## ECM21, Protein ECM21 in Saccharomyces cerevisiae [P38167]

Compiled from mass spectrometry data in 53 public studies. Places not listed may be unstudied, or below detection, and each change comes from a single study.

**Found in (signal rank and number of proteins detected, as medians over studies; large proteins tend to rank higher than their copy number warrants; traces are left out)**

• meiotic cells: rank 590 of 2600 (1 study)
• cultured cells: rank 1900 of 3700 (41 studies, middle half 1400 to 2200)

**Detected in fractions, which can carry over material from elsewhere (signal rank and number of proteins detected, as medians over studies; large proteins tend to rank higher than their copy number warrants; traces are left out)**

• cultured cells, mitochondria: rank 530 of 3000 (1 study)
• cultured cells, crude membranes: rank 630 of 3500 (1 study)
• cultured cells, vacuoles: rank 570 of 2000 (1 study)

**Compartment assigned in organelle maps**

• cytosol: yeast cells

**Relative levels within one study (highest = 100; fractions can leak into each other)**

• fractions of cultured cells: crude membranes 100, ER membranes, Rtn1 immunoisolation 92, carbonate-washed membranes 64, whole 54
• fractions of cultured cells: 30 kDa filter retentate 100, 50 kDa filter retentate 45, 100 kDa filter retentate 19

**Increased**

• wild-type Saccharomyces cerevisiae cells grown in SCD medium | tunicamycin (4 h) vs untreated | 9.2x (n=4)
• wild-type Saccharomyces cerevisiae cells grown in SCD medium | tunicamycin (2 h) vs untreated | 1.8x (n=4)
• wild-type Saccharomyces cerevisiae cells grown in SCD medium | tunicamycin (4 h) vs untreated, in rpn4 deletion cells | 8.6x (n=4)
• Saccharomyces cerevisiae cells | 37 °C for 60 min vs 25 °C, Hsf1-depleted Msn2/4-deleted cells | 3x (n=3)
• Saccharomyces cerevisiae anchor-away strain cells | Hsf1 depletion with Msn2/Msn4 deletion vs control strain, at 37 °C for 30 min | 2.5x (n=3)
• whole-cell homogenate of Saccharomyces cerevisiae (strain SSY122) cells grown in SCD medium | 8 mM DTT (2 h) vs untreated | 4x (n=3)
• whole-cell homogenate of Saccharomyces cerevisiae (strain SSY122) cells grown in SCD medium | 2 ug/ml tunicamycin (3 h) vs untreated | 4.5x (n=3)
• Saccharomyces cerevisiae cells | ethanol vs glucose as carbon source, wild type | 1.7x (n=4)
• mitochondria isolated from Saccharomyces cerevisiae YPH499 cells | 37 °C vs 23 °C in wild type | 1.6x (n=4)

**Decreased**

• soluble fraction of Saccharomyces cerevisiae cultures | 46 °C for 10 min vs 25 °C | 4.7x (n=3)
• soluble fraction of Saccharomyces cerevisiae cultures | 46 °C for 30 min vs 25 °C | 8.2x (n=3)
• Saccharomyces cerevisiae W303-derived yeast cells | atg13 deletion vs wild type, both under nitrogen starvation | 1.9x (n=3)
• Saccharomyces cerevisiae W303-derived yeast cells | atg13 pho81 double deletion vs wild type, both under nitrogen starvation | 1.8x (n=3)

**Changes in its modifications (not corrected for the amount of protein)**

• S1030 phosphorylation (P38167): Saccharomyces cerevisiae wild-type cells grown in synthetic dextrose complete medium | nitrogen starvation vs exponential growth, wild type | 2.1x higher (n=6)
• S1035 phosphorylation (P38167): Saccharomyces cerevisiae cells grown in SD medium | 8 days of starvation vs exponential growth, both untreated | 2.1x higher (n=3)
• S1035 phosphorylation (P38167): Saccharomyces cerevisiae BY4741 cells | starvation vs exponential growth | 1.7x lower (n=2)
• S1038 phosphorylation (P38167): Saccharomyces cerevisiae wild-type cells grown in synthetic dextrose complete medium | nitrogen starvation vs exponential growth, wild type | 1.6x higher (n=6)
• S1039 phosphorylation (P38167): Saccharomyces cerevisiae cells grown in SD medium | 8 days of starvation vs exponential growth, both untreated | 2x lower (n=3)
• S1039 phosphorylation (P38167): Saccharomyces cerevisiae wild-type cells grown in synthetic dextrose complete medium | nitrogen starvation vs exponential growth, wild type | 1.7x higher (n=6)
• S136 phosphorylation (P38167): Saccharomyces cerevisiae cells grown in synthetic dextrose complete medium | rapamycin for 1 h vs untreated, in npr1 deletion cells | 7.7x lower (n=3)
• S136 phosphorylation (P38167): Saccharomyces cerevisiae BY4741 cells | starvation vs exponential growth | 2.8x lower (n=2)
• S140 phosphorylation (P38167): Saccharomyces cerevisiae cells grown in synthetic dextrose complete medium | rapamycin for 1 h vs untreated, in npr1 deletion cells | 1.7x higher (n=3)
• S140 phosphorylation (P38167): Saccharomyces cerevisiae cells grown in SD medium | 8 days of starvation vs exponential growth, both untreated | 3.9x lower (n=3)
• S140 phosphorylation (P38167): Saccharomyces cerevisiae wild-type cells grown in synthetic dextrose complete medium | nitrogen starvation vs exponential growth, wild type | 1.7x higher (n=6)
• S148 phosphorylation (P38167): Saccharomyces cerevisiae cells grown in synthetic dextrose complete medium | rapamycin for 1 h vs untreated, in npr1 deletion cells | 2.7x higher (n=3)
• S148 phosphorylation (P38167): Saccharomyces cerevisiae wild-type cells grown in synthetic dextrose complete medium | nitrogen starvation vs exponential growth, wild type | 3.5x higher (n=6)
• S18 phosphorylation (P38167): Saccharomyces cerevisiae BY4741 cells | starvation vs exponential growth | 3.2x higher (n=2)
• S308 phosphorylation (P38167): Saccharomyces cerevisiae wild-type cells grown in synthetic dextrose complete medium | nitrogen starvation vs exponential growth, wild type | 1.7x higher (n=6)
• S47 and/or S48 phosphorylation (P38167): Saccharomyces cerevisiae wild-type cells grown in synthetic dextrose complete medium | nitrogen starvation vs exponential growth, wild type | 1.7x higher (n=6)
• S492 phosphorylation (P38167): Saccharomyces cerevisiae wild-type cells grown in synthetic dextrose complete medium | nitrogen starvation vs exponential growth, wild type | 1.5x higher (n=6)
• S498 phosphorylation (P38167): Saccharomyces cerevisiae wild-type cells grown in synthetic dextrose complete medium | nitrogen starvation vs exponential growth, wild type | 3.4x higher (n=6)
• S510 phosphorylation (P38167): Saccharomyces cerevisiae cells grown in synthetic dextrose complete medium | rapamycin for 1 h vs untreated, in npr1 deletion cells | 2x lower (n=3)
• S519 phosphorylation (P38167): Saccharomyces cerevisiae cells grown in SD medium | 8 days of starvation vs exponential growth, both untreated | quantified only in day 8 untreated (n=3)
• S519 phosphorylation (P38167): Saccharomyces cerevisiae wild-type cells grown in synthetic dextrose complete medium | nitrogen starvation vs exponential growth, wild type | 4.8x higher (n=6)
• S527 phosphorylation (P38167): Saccharomyces cerevisiae wild-type cells grown in synthetic dextrose complete medium | nitrogen starvation vs exponential growth, wild type | 2.1x higher (n=6)
• S775 phosphorylation (P38167): Saccharomyces cerevisiae cells grown in SD medium | 8 days of starvation vs exponential growth, both untreated | quantified only in day 8 untreated (n=3)
• S960 phosphorylation (P38167): Saccharomyces cerevisiae cells grown in SD medium | 8 days of starvation vs exponential growth, both untreated | 2.3x lower (n=3)
• S960 phosphorylation (P38167): Saccharomyces cerevisiae BY4741 cells | starvation vs exponential growth | 2.9x lower (n=2)
• S968 phosphorylation (P38167): Saccharomyces cerevisiae wild-type cells grown in synthetic dextrose complete medium | nitrogen starvation vs exponential growth, wild type | 1.6x higher (n=6)
• T1028 phosphorylation (P38167): Saccharomyces cerevisiae wild-type cells grown in synthetic dextrose complete medium | nitrogen starvation vs exponential growth, wild type | 2.9x lower (n=6)
• T135 phosphorylation (P38167): Saccharomyces cerevisiae wild-type cells grown in synthetic dextrose complete medium | nitrogen starvation vs exponential growth, wild type | 6.6x lower (n=6)
• T87 phosphorylation (P38167): Saccharomyces cerevisiae cells grown in synthetic dextrose complete medium | rapamycin for 1 h vs untreated, in npr1 deletion cells | 1.6x higher (n=3)